**Tpi Triosephosphate isomerase, Apis mellifera**

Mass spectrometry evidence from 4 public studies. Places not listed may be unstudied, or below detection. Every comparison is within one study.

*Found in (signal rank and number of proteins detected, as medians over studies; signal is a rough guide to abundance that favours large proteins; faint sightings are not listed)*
* whole body [rank 27 of 1700 (1 study)]
* sperm [rank 21 of 140 (1 study)]
* antenna [rank 54 of 380 (1 study)]
* venom [rank 160 of 450 (1 study)]